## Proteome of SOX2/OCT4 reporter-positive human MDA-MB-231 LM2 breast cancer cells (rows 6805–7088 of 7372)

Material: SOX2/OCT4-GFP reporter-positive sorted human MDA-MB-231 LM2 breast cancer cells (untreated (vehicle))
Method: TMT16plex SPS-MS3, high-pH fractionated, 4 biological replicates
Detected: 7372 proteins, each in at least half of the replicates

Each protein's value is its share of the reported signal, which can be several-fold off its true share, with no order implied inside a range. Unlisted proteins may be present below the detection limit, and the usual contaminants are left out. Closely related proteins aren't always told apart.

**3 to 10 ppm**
Epididymis secretory sperm binding protein (A0A384ME97); Abhydrolase domain containing 13, isoform CRA_a (ABHD13) [A0A024RDX1]; Low molecular weight phosphotyrosine protein phosphatase (ACP1) [P24666]; Beta-actin-like protein 2 (ACTBL2) [Q562R1]; Probable inactive tRNA-specific adenosine deaminase-like protein 3 (ADAT3) [Q96EY9]; 1-acyl-sn-glycerol-3-phosphate acyltransferase delta (AGPAT4) [Q9NRZ5]; Jouberin (AHI1) [Q8N157]; Uncharacterized protein (AMMECR1L) [A0A024RAG1]; Rho GTPase-activating protein 42 (ARHGAP42) [E9PJK4]; Arrestin domain-containing protein 1 (ARRDC1) [Q5T371]; Arylsulfatase E (ARSE) [F5H324]; Ataxin-7 (ATXN7) [O15265]; cDNA FLJ35174 fis, clone PLACE6013386, highly similar to Beta-1,4-galactosyltransferase 3 (B4GALT3) [B3KRZ6]; BMP and activin membrane-bound inhibitor homolog (BAMBI) [A8K3M4]; Basal cell adhesion molecule (BCAM) [A0A087WXM8]; BCL-6 corepressor-like protein 1 (BCORL1) [A0A075B6Q3]; Transcription factor TFIIIB component B'' homolog (BDP1) [A0A0G2JNU3]; cDNA FLJ51086, highly similar to BCL2/adenovirus E1B 19 kDa protein-interacting protein 3 (BNIP3L) [B4DTN1]; BTB/POZ domain-containing protein 9 (BTBD9) [Q96Q07]; UPF0183 protein C16orf70 (C16orf70) [H3BSG0]; cDNA FLJ38437 fis, clone FEBRA2016572, highly similar to Membralin (C19orf6) [B3KTL0]; Uncharacterized protein C1orf109 (C1orf109) [V9GYI2]; Chromosome 6 open reading frame 106, isoform CRA_a (C6orf106) [A0A024RCW2].
Sugar phosphate phosphatase (C6orf211) [B4DPT6]; CASC5 protein (CASC5) [Q05C46]; Coiled-coil domain-containing protein 18 (CCDC18) [J3KP97]; Coiled-coil domain-containing protein 85B (CCDC85B) [Q15834]; DNA replication factor Cdt1 (CDT1) [Q9H211]; Cadherin EGF LAG seven-pass G-type receptor 1 (CELSR1) [Q9NYQ6]; Centromere protein N (CENPN) [Q96H22]; Centromere protein P (CENPP) [A0A087WTF1]; Centromere protein X (CENPX) [A8MT69]; CHN1 (CHN1) [A0A2X0SFY7]; Chondroitin sulfate synthase 3 (CHSY3) [Q70JA7]; Alternative protein CHTF8 (CHTF8) [L0R4W3]; Protein Churchill (CHURC1) [Q8WUH1]; Claudin-12 (CLDN12) [P56749]; cDNA FLJ55608, highly similar to Restin-like protein 2 (CLIP4) [B7Z936]; cDNA FLJ61580, highly similar to Calsyntenin-1 (CLSTN1) [B4E3Q1]; Coiled-coil-helix-coiled-coil-helix domain containing 8, isoform CRA_a (COA4) [A0A024R5J6]; Collagen alpha-1(I) chain (COL1A1) [P02452]; Ubiquinone biosynthesis O-methyltransferase, mitochondrial (COQ3) [Q9NZJ6]; Cytochrome c oxidase assembly protein COX11, mitochondrial (COX11) [Q9Y6N1]; CASP2 and RIPK1 domain containing adaptor with death domain (CRADD) [B5BU44]; Protein CREG1 (CREG1) [O75629]; Lambda-crystallin homolog (CRYL1) [Q9Y2S2].
Casein kinase I isoform gamma-1 (CSNK1G1) [A0A0U1RQY7]; Centrosome and spindle pole-associated protein 1 (CSPP1) [Q1MSJ5]; Cytoplasmic tRNA 2-thiolation protein 2 (CTU2) [H3BSW6]; DNA cross-link repair 1A protein (DCLRE1A) [Q6PJP8]; Dynactin subunit 5 (DCTN5) [H3BR94]; Differentially expressed in FDCP 8 homolog (DEF8) [Q6ZN54]; DENN domain-containing protein 11 (DENND11) [A4D1U4]; cDNA FLJ50553, highly similar to Integral membrane protein DGCR2/IDD (DGCR2) [B7Z3T5]; Diacylglycerol kinase (DGKA) [A0A024RB23]; DOK1 protein (DOK1) [Q14CB2]; Dolichol kinase isoform 1 (DOLK) [A0A0S2Z597]; Zinc finger protein DPF3 (DPF3) [F8W7T1]; 3-beta-hydroxysteroid-Delta(8),Delta(7)-isomerase (EBP) [C9J719]; Eukaryotic elongation factor 2 kinase (EEF2K) [O00418]; Mitochondrial enolase superfamily member 1 (ENOSF1) [Q7L5Y1]; Nucleoside diphosphate phosphatase ENTPD5 (ENTPD5) [O75356]; Band 4.1-like protein 5 (EPB41L5) [Q9HCM4]; Epoxide hydrolase 4 (EPHX4) [Q8IUS5]; ERCC8 [A8K3W1]; Similar to estrogen-related receptor alpha (ESRRA) [Q8N4S8]; Protein eva-1 homolog A (EVA1A) [Q9H8M9]; cDNA FLJ13173 fis, clone NT2RP3003831, highly similar to Endonuclease G-like 1 (EXOG) [B3KN09]; Exostosin-1 (EXT1) [Q16394].
40-kDa huntingtin-associated protein (F8A1) [P23610]; cDNA FLJ13518 fis, clone PLACE1005799 (FAM129B) [Q9H8K1]; Protein FAM162A (FAM162A) [E9PH05]; Protein FAM168A (FAM168A) [Q92567]; Protein PIMREG (FAM64A) [I3L419]; Family with sequence similarity 8, member A1, isoform CRA_a (FAM8A1) [A0A024R006]; Filamin-binding LIM protein 1 (FBLIM1) [Q8WUP2]; F-box/WD repeat-containing protein 9 (FBXW9) [Q5XUX1]; Protein fem-1 homolog A (FEM1A) [Q9BSK4]; FGFR1 oncogene partner 2 (FGFR1OP2) [Q9NVK5]; FKBPL [A0A0F7G8H5]; Tissue alpha-L-fucosidase (FUCA1) [P04066]; Frizzled-8 (FZD8) [Q9H461]; GABPB2 [B2R924]; N-acetylgalactosamine kinase (GALK2) [B7ZAX5]; Neutral alpha-glucosidase C (GANC) [Q8TET4]; Granule associated Rac and RHOG effector protein 1 (GARRE1) [O15063]; Glutamyl-tRNA(Gln) amidotransferase subunit B, mitochondrial (GATB) [O75879]; Cytosolic arginine sensor for mTORC1 subunit 1 (GATSL3) [B7WPJ3]; Glycosylated lysosomal membrane protein (GLMP) [Q8WWB7]; GPN-loop GTPase 3 (GPN3) [Q9UHW5]; cDNA FLJ16071 fis, clone HSYRA2001003, highly similar to Probable G-protein coupled receptor 39 (GPR39) [B3KV24]; cDNA FLJ39896 fis, clone SPLEN2016972 (GRAMD1A) [B3KUH3].
5-taurinomethyluridine-[tRNA] synthase subunit GTPB3, mitochondrial (GTPBP3) [Q969Y2]; Putative histone H2B type 2-C (H2BC20P) [Q6DN03]; CRAL-TRIO domain-containing protein (H7C417); Very-long-chain (3R)-3-hydroxyacyl-CoA dehydratase 1 (HACD1) [B0YJ81]; Adenosine 5'-monophosphoramidase HINT3 (HINT3) [Q9NQE9]; Huntingtin-interacting protein 1 (HIP1) [O00291]; HLA class II histocompatibility antigen, DRB1 beta chain (HLA-DRB1) [P01911]; Homologous recombination OB-fold protein (HROB) [Q8N3J3]; Checkpoint protein (HUS1) [A4D2F2]; Hydrolethalus syndrome 1, isoform CRA_a (HYLS1) [A0A024R3K0]; Huntingtin-interacting protein K (HYPK) [Q9NX55]; Intraflagellar transport protein 140 homolog (IFT140) [Q96RY7]; Immunoglobulin-binding protein 1 family member C (IGBP1C) [A0A1W2PR95]; Centromere protein R (ITGB3BP) [Q13352]; Jerky protein homolog-like (JRKL) [Q9Y4A0]; BTB/POZ domain-containing protein KCTD17 (KCTD17) [A0A087WX35]; Receptor protein-tyrosine kinase (KDR) [Q59EB0]; Alpha-ketoglutarate dehydrogenase component 4 (KGD4) [P82909]; KIAA0100, isoform CRA_a (KIAA0100) [K7EQ86]; Krueppel-like factor 4 (KLF4) [O43474]; Kelch-like protein 26 (KLHL26) [Q53HC5]; Trans-3-hydroxy-L-proline dehydratase (L3HYPDH) [Q96EM0]; cDNA FLJ76704, highly similar to Homo sapiens leukemia inhibitory factor receptor (LIFR), mRNA (LIFR) [A8K1Z4].
Leucine-rich repeat-containing protein 41 (LRRC41) [Q15345]; Leucine-rich repeat serine/threonine-protein kinase 1 (LRRK1) [Q38SD2]; U7 snRNA-associated Sm-like protein LSm10 (LSM10) [Q969L4]; U6 snRNA-associated Sm-like protein LSm3 (LSM3) [P62310]; Mitotic spindle assembly checkpoint protein MAD2B (MAD2L2) [Q9UI95]; V-maf musculoaponeurotic fibrosarcoma oncogene homolog K (Avian) (MAFK) [A8WFP5]; Alpha-mannosidase (MAN2B2) [B7Z754]; MBT domain-containing protein 1 (MBTD1) [Q05BQ5]; Protein MCM10 homolog (MCM10) [Q7L590]; Mediator of RNA polymerase II transcription subunit 19 (MED19) [A0JLT2]; Intersex-like (Drosophila) (MED29) [B4DUA7]; tRNA (guanine-N(7)-)-methyltransferase (METTL1) [A0A024RB62]; Malignant fibrous histiocytoma-amplified sequence 1 (MFHAS1) [Q9Y4C4]; Hippocampus abundant transcript-like protein 1 (MFSD14B) [Q5SR56]; Alpha-1,3-mannosyl-glycoprotein 4-beta-N-acetylglucosaminyltransferase B (MGAT4B) [Q9UQ53]; E3 ubiquitin-protein ligase MIB2 (MIB2) [E9PD12]; Mitoguardin 2 (MIGA2) [Q7L4E1]; Allergin-1 (MILR1) [Q7Z6M3]; Protein AF-10 (MLLT10) [P55197]; cDNA FLJ60817, highly similar to Motile sperm domain-containing protein 1 (MOSPD1) [B4DR28]; Mitochondrial ribosomal protein L55, isoform CRA_a (MRPL55) [A0A024R3R0]; Myb/SANT-like DNA-binding domain-containing protein 3 (MSANTD3) [X6R907]; Methionine-R-sulfoxide reductase B3 (MSRB3) [Q8IXL7].
Mitochondrial amidoxime reducing component 2 (MTARC2) [Q969Z3]; Transcription termination factor 1, mitochondrial (MTERF) [B4DPR9]; Unconventional myosin-Vc (MYO5C) [Q9NQX4]; Oligonucleotide/oligosaccharide-binding fold containing 2B, isoform CRA_b (NABP2) [A0A024RB89]; N-acetylglucosamine-1-phosphodiester alpha-N-acetylglucosaminidase (NAGPA) [K7EPH3]; AG02 (NBPF10) [Q8IX62]; cDNA FLJ55173, highly similar to Nuclear distribution protein nudE-like 1 (NDEL1) [B4DS41]; NADH dehydrogenase [ubiquinone] 1 beta subcomplex subunit 4 (NDUFB4) [O95168]; Nuclear envelope integral membrane protein 1 (NEMP1) [O14524]; NET1 (NET1) [A0A2X0SFV4]; Nuclear factor related to kappaB binding protein, isoform CRA_c (NFRKB) [A0A024R3K9]; cDNA FLJ58042, highly similar to Protein NipSnap1 (NIPSNAP1) [B4DQI7]; NACHT, LRR and PYD domains-containing protein 1 (NLRP1) [Q9C000]; FMR1-interacting protein NUFIP1 (NUFIP1) [Q9UHK0]; Nucleoporin NUP42 (NUP42) [O15504]; cDNA FLJ57883, highly similar to Optic atrophy 3 protein (OPA3) [B4DK77]; Polyadenylate-binding protein 4-like (PABPC4L) [P0CB38]; Probable proline--tRNA ligase, mitochondrial (PARS2) [Q7L3T8]; Pterin-4-alpha-carbinolamine dehydratase (PCBD1) [P61457]; Propionyl-CoA carboxylase beta chain, mitochondrial (PCCB) [C9JQS9]; Protocadherin gamma-C3 (PCDHGC3) [Q9UN70]; Phosphodiesterase (PDE8B) [B3KN77]; Peroxisomal membrane protein PEX16 (PEX16) [Q9Y5Y5].
Pleckstrin homology domain-containing family J member 1 (PLEKHJ1) [Q9NW61]; Paraneoplastic antigen MA2 (PNMA2) [Q5U5Z3]; Protein POF1B (POF1B) [Q8WVV4]; POU domain protein (POU2F1) [A0A024R8Y2]; HCG1741805, isoform CRA_c (PPP1R9A) [A4D1I0]; Serine/threonine-protein phosphatase (PPP2CB) [Q8WZ56]; AMP-activated protein kinase beta 2 non-catalytic subunit isoform A (PRKAB2) [X5D2Z8]; Proline and serine-rich protein 1 (PROSER1) [Q86XN7]; Receptor-type tyrosine-protein phosphatase U (PTPRU) [Q92729]; cDNA FLJ36858 fis, clone ASTRO2015185, highly similar to POLIOVIRUS RECEPTOR (PVR) [B3KSS4]; cDNA FLJ20837 fis, clone ADKA02602 (Q9NWI4); Ras-related protein Rab-11B (RAB11B) [Q15907]; DNA repair protein RAD51 homolog 2 (RAD51B) [C9JYJ0]; Ran-binding protein 10 (RANBP10) [Q6VN20]; Rap1 GTPase-activating protein 2 (RAP1GAP2) [Q684P5]; Ras-related protein Rap-2a (RAP2A) [P10114]; Ras association domain-containing protein 3 (RASSF3) [A0A1B0GUG6]; Ribokinase (RBKS) [Q9H477]; CAAX prenyl protease 2 (RCE1) [Q9Y256]; RING finger and CHY zinc finger domain-containing protein 1 (RCHY1) [Q96PM5]; E3 ubiquitin-protein ligase RFWD3 (RFWD3) [Q6PCD5]; RAB6A-GEF complex partner protein 2 (RGP1) [Q92546]; Regulator of G-protein signaling 17 (RGS17) [Q9UGC6].
E3 ubiquitin-protein transferase RMND5B (RMND5B) [Q96G75]; RING finger protein 11 (RNF11) [Q9Y3C5]; Ring finger protein 126, isoform CRA_b (RNF126) [A0A024R206]; E3 ubiquitin-protein ligase RNF146 (RNF146) [Q9NTX7]; E3 ubiquitin-protein ligase RNF167 (RNF167) [Q9H6Y7]; E3 ubiquitin-protein ligase RNF187 (RNF187) [A0A1X7SBW3]; E3 ubiquitin-protein ligase RNF19B (RNF19B) [Q6ZMZ0]; cDNA FLJ51733, highly similar to RING finger protein 41 (RNF41) [B4E353]; 60S ribosomal protein L22-like 1 (RPL22L1) [C9JYQ9]; RNA pseudouridylate synthase domain-containing protein 1 (RPUSD1) [Q9UJJ7]; Mitochondrial mRNA pseudouridine synthase RPUSD3 (RPUSD3) [Q6P087]; Ribosomal RNA processing protein 36 homolog (RRP36) [Q96EU6]; Regulator of telomere elongation helicase 1 (RTEL1-TNFRSF6B) [F6WH68]; AP-4 complex accessory subunit RUSC1 (RUSC1) [Q9BVN2]; AP-4 complex accessory subunit RUSC2 (RUSC2) [Q8N2Y8]; Protein S100-A8 (S100A8) [P05109]; DNA-binding protein SATB1 (SATB1) [Q01826]; cDNA FLJ38584 fis, clone HCHON2008989, highly similar to Salvador homolog 1 protein (45 kDa WW domain protein) (SAV1) [B3KTQ1]; Sterol regulatory element-binding protein cleavage-activating protein (SCAP) [Q12770]; SDF2 protein (SDF2) [Q6IBU4]; Signal peptidase complex catalytic subunit SEC11C (SEC11C) [Q9BY50]; Methanethiol oxidase (SELENBP1) [Q13228]; Selenoprotein N (SELENON) [Q9NZV5].
Histone-lysine N-methyltransferase SETD1B (SETD1B) [Q9UPS6]; SH2-B homolog, isoform CRA_a (SH2B1) [A0A024QZ92]; SH3-domain binding protein 5 (BTK-associated), isoform CRA_b (SH3BP5) [A0A024R2G6]; SH3 domain containing ring finger 2 (SH3RF2) [Q08AM8]; FLJ00009 protein (SLC12A9) [Q9H7Q8]; Long-chain fatty acid transport protein 3 (SLC27A3) [Q5K4L6]; Solute carrier family 35 member G2 (SLC35G2) [Q8TBE7]; cDNA FLJ56886, highly similar to Sodium- and chloride-dependent glycine transporter 1 (SLC6A9) [B7Z3W8]; Solute carrier organic anion transporter family member 3A1 (SLCO3A1) [Q9UIG8]; Structure-specific endonuclease subunit SLX4 (SLX4) [Q8IY92]; Synaptosomal-associated protein, 91kDa homolog (Mouse), isoform CRA_a (SNAP91) [H0UI15]; Snurportin-1 (SNUPN) [O95149]; Sorting nexin-24 (SNX24) [Q9Y343]; Suppressor of cytokine signaling 6, isoform CRA_a (SOCS6) [A0A024R379]; Transcription factor SOX-13 (SOX13) [Q9UN79]; Spermatogenesis-associated protein 20 (SPATA20) [H0Y9W3]; Sphingosine kinase 2 (SPHK2) [Q9NRA0]; cDNA FLJ31917 fis, clone NT2RP7004925, highly similar to Sprouty-related, EVH1 domain-containing protein 2 (SPRED2) [B3KPL5]; cDNA FLJ58193, highly similar to Protein phosphatase Slingshot homolog 2 (SSH2) [B4DK64]; Stromal interaction molecule 2 (STIM2) [A0A1W2PRA1]; Serine/threonine kinase 17a (Apoptosis-inducing), isoform CRA_a (STK17A) [A0A024RA53]; Serine/threonine kinase 33, isoform CRA_a (STK33) [D3DQU7]; Syntaxin-1B (STX1B) [P61266].
KICSTOR complex protein SZT2 (SZT2) [Q5T011]; Transcription initiation factor TFIID subunit 4 (TAF4) [O00268]; cDNA FLJ76748, highly similar to Homo sapiens TatD DNase domain containing 2 (TATDN2), mRNA (TATDN2) [A8K179]; TBC1 domain family member 20 (TBC1D20) [Q96BZ9]; TRPM8 channel-associated factor 2 (TCAF2) [A6NFQ2]; Testis development-related protein (TDRP) [Q86YL5]; Transcription elongation factor, mitochondrial (TEFM) [Q96QE5]; Treslin (TICRR) [Q7Z2Z1]; Mitochondrial import inner membrane translocase subunit Tim10 B (TIMM10B) [Q9Y5J6]; Mitochondrial import inner membrane translocase subunit Tim23B (TIMM23B) [Q5SRD1]; Toll-like receptor (TLR6) [B2R933]; Protein lifeguard 3 (TMBIM1) [C9JWV9]; Calcium load-activated calcium channel (TMCO1) [B7Z591]; TMEM104 [A8K544]; Transmembrane protein 205 (TMEM205) [Q6UW68]; Transmembrane protein 222 (TMEM222) [Q8TDQ4]; Transmembrane protein 41A (TMEM41A) [Q96HV5]; Transmembrane protein 44 (TMEM44) [J3KQW3]; Transmembrane protein 51 (TMEM51) [Q9NW97]; Transmembrane and ubiquitin-like domain-containing protein 1 (TMUB1) [Q9BVT8]; Mitochondrial import receptor subunit TOM5 homolog (TOMM5) [F8W8Z9]; E3 ubiquitin-protein ligase Topors (TOPORS) [A0A0F6QNT9]; Triosephosphate isomerase (TPI1P1) [Q2QD09].
Trafficking protein particle complex subunit 14 (TRAPPC14) [Q8WVR3]; E3 ubiquitin-protein ligase TRIM13 (TRIM13) [X6R9U5]; Tastin (TROAP) [Q12815]; Testis-specific Y-encoded-like protein 2 (TSPYL2) [Q9H2G4]; Tumor suppressor candidate 2 (TUSC2) [O75896]; Ubiquitin-conjugating enzyme E2 L5 (UBE2L5) [A0A1B0GUS4]; Ubiquitin-like protein 3 (UBL3) [O95164]; UBX domain-containing protein 2A (UBXN2A) [P68543]; UL16-binding protein 3 (ULBP3) [Q9BZM4]; U6 snRNA phosphodiesterase 1 (USB1) [Q9BQ65]; Upstream stimulatory factor 2 (USF2) [Q15853]; Vesicle-associated membrane protein 3 (VAMP3) [Q15836]; Vascular endothelial zinc finger 1 (VEZF1) [J3QSH4]; Transcription cofactor vestigial-like protein 4 (VGLL4) [Q14135]; Vitamin K epoxide reductase complex subunit 1 (VKORC1) [Q9BQB6]; Intermembrane lipid transfer protein VPS13D (VPS13D) [Q5THJ4]; WD repeat and coiled-coil-containing protein (WDCP) [Q9H6R7]; GATOR complex protein WDR24 (WDR24) [A0A3B3ISA1]; Xylosyltransferase 2 (XYLT2) [Q9H1B5]; Protein YIPF1 (YIPF1) [Q9Y548]; Probable splicing factor YJU2B (YJU2B) [P13994]; Ubiquitin thioesterase OTU1 (YOD1) [Q5VVQ6]; Zinc finger CCHC-type and RNA binding motif 1, isoform CRA_a (ZCRB1) [A0A024R106].
Protein zer-1 homolog (ZER1) [Q7Z7L7]; Zinc finger homeobox protein 3 (ZFHX3) [Q15911]; Zinc finger protein 64 (ZFP64) [Q9NTW7]; Zinc finger with KRAB and SCAN domains 4 isoform 1 (ZKSCAN4) [A0A0S2Z658]; Zinc finger matrin-type protein 5 (ZMAT5) [Q9UDW3]; Zinc finger MIZ domain-containing protein 2 (ZMIZ2) [Q8NF64]; ZNF507 protein (ZNF507) [B9EGE7]; E3 ubiquitin-protein ligase ZNRF2 (ZNRF2) [Q8NHG8].